**Arabidopsis thaliana HSR4 – Protein HYPER-SENSITIVITY-RELATED 4**

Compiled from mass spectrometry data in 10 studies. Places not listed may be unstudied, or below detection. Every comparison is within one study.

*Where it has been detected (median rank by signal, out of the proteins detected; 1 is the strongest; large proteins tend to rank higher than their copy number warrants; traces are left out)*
* root; no. 1500 of 7100 (2 studies, 1100 to 2000)
* cell suspension culture; no. 1800 of 4800 (1 study)
* whole plant; no. 4600 of 7500 (2 studies, 2900 to 6300)

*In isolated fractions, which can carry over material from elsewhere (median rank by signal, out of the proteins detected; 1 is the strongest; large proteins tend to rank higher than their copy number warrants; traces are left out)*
* root, plasma membrane; no. 1400 of 4800 (1 study)

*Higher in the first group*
* ciaf1-1 mutant vs wild type Col-0 [leaves of mature rosette of Arabidopsis thaliana]: 2.1-fold (n=2)
* pNHP1 line vs wild type [leaves of 28-day-old Arabidopsis thaliana plants]: 3.3-fold (n=3)
* pNHP2 line vs wild type [leaves of 28-day-old Arabidopsis thaliana plants]: 3.5-fold (n=3)
* snap33-1 mutant vs wild type [12-day-old Arabidopsis thaliana seedlings]: 6.8-fold (n=3)
* nitrogen starvation vs control with nitrogen, in atg8 nine-gene mutant [Arabidopsis thaliana plants]: 3.2-fold (n=4)

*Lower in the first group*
* light-grown vs dark-grown [Arabidopsis thaliana cell suspension cultures]: 7.6-fold (n=4)